## Map6d1, MAP6 domain containing 1 in Rattus norvegicus

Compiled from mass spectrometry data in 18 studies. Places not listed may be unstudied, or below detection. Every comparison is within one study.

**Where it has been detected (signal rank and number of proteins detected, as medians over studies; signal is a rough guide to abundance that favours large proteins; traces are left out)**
cerebellum molecular layer; rank 690 of 5100 (1 study)
cerebellar white matter; rank 730 of 4900 (1 study)
brain; rank 1500 of 3600 (4 studies, 970 to 1800)
frontal cortex; rank 2000 of 5800 (2 studies, 1800 to 2100)
medial prefrontal cortex; rank 1900 of 4500 (1 study)
hippocampus; rank 1900 of 4600 (8 studies, middle half 1400 to 2300)
neocortex; rank 1700 of 3300 (1 study)
spinal cord; rank 2800 of 6700 (2 studies, 1600 to 3900)
medial amygdala; rank 2900 of 4500 (1 study)

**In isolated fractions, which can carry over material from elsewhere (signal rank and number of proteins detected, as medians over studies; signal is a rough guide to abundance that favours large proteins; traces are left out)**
frontal cortex, synaptosomes; rank 1600 of 6700 (1 study)

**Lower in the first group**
hippocampus of 8.5-month-old male rats | NHE6 knockout vs wild type | 1.4x (n=7)